Integrator complex subunit 6 (INTS6) in Chlorocebus sabaeus

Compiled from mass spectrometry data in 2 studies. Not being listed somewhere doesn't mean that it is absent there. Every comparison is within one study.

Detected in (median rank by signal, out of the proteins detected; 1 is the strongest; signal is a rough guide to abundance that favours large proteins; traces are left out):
• Vero E6 cells (Chlorocebus sabaeus with Severe acute respiratory syndrome coronavirus 2) — #2200 of 6100 (1 study)
• Vero E6 cells — #2300 of 6100 (1 study)
• COS-7 cells — #4300 of 7900 (1 study)